**Colon contents of C57BL/6 mice after 24 h oral amoxicillin versus vehicle: polar metabolites**

Mice were given amoxicillin, a broad-spectrum penicillin, or vehicle in drinking water for 24 hours, and luminal contents from the colon were analysed by untargeted HILIC mass spectrometry in negative ion mode. Amoxicillin depletes many resident gut bacteria, which normally ferment dietary carbohydrates in the large intestine.

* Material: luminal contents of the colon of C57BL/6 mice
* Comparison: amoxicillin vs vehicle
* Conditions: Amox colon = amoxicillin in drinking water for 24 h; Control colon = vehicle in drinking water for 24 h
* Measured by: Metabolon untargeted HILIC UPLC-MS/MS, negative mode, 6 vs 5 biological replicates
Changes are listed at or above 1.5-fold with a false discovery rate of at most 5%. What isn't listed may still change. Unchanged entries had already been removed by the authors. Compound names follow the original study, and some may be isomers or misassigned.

Of 105 compounds tested, 44 were higher and 23 lower in “Amox colon” than in “Control colon”.

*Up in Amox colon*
Pentonic acid (tentative): 180-fold, 6/6 agree; Glucaric acid: 120-fold, 6/6 agree; Ascorbic acid 3-sulfate (tentative): 100-fold, 6/6 agree; Caffeic acid sulfate: 84-fold, 5/6 agree; Mannitol or Sorbitol: 64-fold, 6/6 agree; Galactaric acid: 58-fold, 6/6 agree; Galactonic acid: 53-fold, 5/6 agree; Mannonic acid (tentative): 47-fold, 5/6 agree; Gulonic acid (tentative): 46-fold, 6/6 agree; Isocitric lactone: 44-fold, 5/6 agree; Galactosylglycerol: 42-fold, 5/6 agree; Allantoin: 34-fold, 6/6 agree; Arabitol or Xylitol: 27-fold, 6/6 agree; Ascorbic acid 2-sulfate: 24-fold, 6/6 agree; chiro-Inositol: 23-fold, 6/6 agree; Ribonic acid: 20-fold, 6/6 agree; Ribitol: 18-fold, 6/6 agree; Stachyose: 17-fold, 5/6 agree; Lyxonic acid: 16-fold, 6/6 agree; Arabonic acid or Xylonic acid: 15-fold, 6/6 agree; Fructose: 10-fold, 6/6 agree; Gluconic acid: 8.7-fold, 5/6 agree; Malonic acid: 7.9-fold, 5/6 agree; Orotidine: 7.8-fold, 6/6 agree.
Sucrose: 7.4-fold, 6/6 agree; Allantoic acid: 6.7-fold, 5/6 agree; 2-O-Methylascorbic acid: 6.1-fold, 5/6 agree; 2-Keto-3-deoxygluconic acid: 5.7-fold, 5/6 agree; 2,3-Dihydroxy-2-methylbutyric acid: 5.6-fold, 5/6 agree; Pantoic acid: 5.5-fold, 6/6 agree; Fucose: 5.3-fold, 6/6 agree; gamma-Glutamylvaline: 4.9-fold, 6/6 agree; N-Glycolylneuraminic acid: 4.8-fold, 6/6 agree; N-Acetylalanine: 4.7-fold, 6/6 agree; Ribulose or Xylulose: 4.3-fold, 5/6 agree; Threonic acid: 4-fold, 6/6 agree; Glucuronic acid: 3.9-fold, 5/6 agree; Arabinose: 3.8-fold, 5/6 agree; Dihydroorotic acid: 2.5-fold, 5/6 agree; Citraconic acid or Glutaconic acid: 2.3-fold, 6/6 agree; 2-Isopropylmalic acid: 2.2-fold, 6/6 agree; Erythronic acid (tentative): 2.2-fold, 6/6 agree; 3-Hydroxy-3-methylglutaric acid: 2.1-fold, 6/6 agree; Maleic acid: 1.9-fold, 5/6 agree.

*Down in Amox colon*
N-Acetylglucosamine 1-phosphate: 38-fold, 6/6 agree; Glucose 6-phosphate: 34-fold, 6/6 agree; Xylose: 13-fold, 6/6 agree; Glutaric acid: 7-fold, 5/6 agree; 2,6-Dihydroxybenzoic acid: 6.7-fold, 6/6 agree; 2-Hydroxy-4-(methylthio)butanoic acid: 5.7-fold, 6/6 agree; Methylsuccinic acid: 5.5-fold, 6/6 agree; Fumaric acid: 5.4-fold, 6/6 agree; Phenylpyruvic acid: 4.7-fold, 6/6 agree; 3'-UMP: 4.6-fold, 6/6 agree; Succinic acid: 3.4-fold, 6/6 agree; Hypoxanthine: 3.4-fold, 6/6 agree; Lactic acid: 2.8-fold, 6/6 agree; N-Formylanthranilic acid: 2.5-fold, 6/6 agree; 3-Hydroxybutyric acid: 2.5-fold, 6/6 agree; 2-Hydroxyisovaleric acid: 2.5-fold, 5/6 agree; Glyceric acid: 2.4-fold, 6/6 agree; 2-Hydroxybutyric acid or 2-Hydroxyisobutyric acid: 2.3-fold, 6/6 agree; Sedoheptulose: 2.1-fold, 6/6 agree.
3-Hydroxyisovaleric acid: 2-fold, 6/6 agree; Linoleoyl ethanolamide: 2-fold, 6/6 agree; Hydantoin-5-propionic acid: 1.8-fold, 6/6 agree; 2-Hydroxynervonic acid (tentative): 1.8-fold, 6/6 agree.

Many dietary sugars and related compounds pile up in treated animals, including fructose, sucrose, stachyose, mannitol or sorbitol, and a range of sugar acids. Bacterial intermediates and fermentation products decline, such as glucose 6-phosphate, N-acetylglucosamine 1-phosphate, succinate and lactate, which fits reduced microbial metabolism.